== Danio rerio zgc:77086 – Protein disulfide-isomerase ==

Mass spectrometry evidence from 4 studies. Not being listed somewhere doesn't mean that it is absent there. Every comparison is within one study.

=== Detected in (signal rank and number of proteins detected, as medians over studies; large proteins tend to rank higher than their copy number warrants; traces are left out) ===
larval trunk; rank 350 of 5700 (1 study)
atrium; rank 710 of 5300 (1 study)
endothelial cells; rank 480 of 2000 (1 study)
ventricle; rank 820 of 5000 (1 study)
larva; rank 580 of 1300 (1 study)